Title: Coagulation factor XIII, A1 polypeptide a, tandem duplicate 1 (f13a1a.1), Danio rerio [F1QC84]

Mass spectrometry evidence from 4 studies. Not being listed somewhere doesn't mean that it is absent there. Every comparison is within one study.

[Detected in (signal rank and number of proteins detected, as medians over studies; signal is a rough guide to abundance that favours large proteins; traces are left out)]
atrium [rank 1700 of 5300 (1 study)]
ventricle [rank 2000 of 5000 (1 study)]
embryo [rank 2800 of 5700 (2 studies, 350 to 5300)]
liver [rank 3200 of 5200 (1 study)]